Title: APZ42_020015 Glutathione transferase, Daphnia magna [A0A164XWR2]

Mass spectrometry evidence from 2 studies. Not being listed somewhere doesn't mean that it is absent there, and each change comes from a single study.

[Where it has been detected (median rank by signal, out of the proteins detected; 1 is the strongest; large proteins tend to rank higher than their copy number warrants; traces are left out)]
- whole organism; rank 700 of 2300 (1 study)
- gut; rank 1000 of 5000 (1 study)
- whole body; rank 2200 of 4400 (1 study)